Small molecules identified in the bread of a steak crostini by reverse-phase LC-MS/MS

The bread component of a steak crostini, a prepared food, was extracted with ethanol and analysed by C18 reverse-phase liquid chromatography with tandem mass spectrometry in positive ion mode. Compounds were named by matching their fragment spectra to reference libraries, so the list covers only molecules that ionise well and have library spectra. It is not a complete inventory of what the food contains.

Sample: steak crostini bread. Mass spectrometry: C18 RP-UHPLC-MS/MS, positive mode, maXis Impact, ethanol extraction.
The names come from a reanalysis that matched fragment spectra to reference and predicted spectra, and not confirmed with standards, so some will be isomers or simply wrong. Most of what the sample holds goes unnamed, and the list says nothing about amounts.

• Feruloyltyramine
• Lumichrome
• N-Feruloyl-3-methoxytyramine
• Phenylalanine
• Piperanine
• Piperlonguminine
• Pipernonaline
• Piperolein B
• Piperylin
• Riboflavin
• Sinapine
• Tryptophan

Several of the names are piperamides characteristic of black pepper, including piperanine, pipernonaline, piperolein B, piperlonguminine and piperylin, which points to pepper seasoning on the bread or carried over from the topping. Riboflavin appears together with lumichrome, its light-degradation product, and riboflavin is commonly added to enriched flour. Sinapine, a choline ester typical of mustard and other brassica seeds, and the hydroxycinnamic amides feruloyltyramine and N-feruloyl-3-methoxytyramine are plant-derived compounds.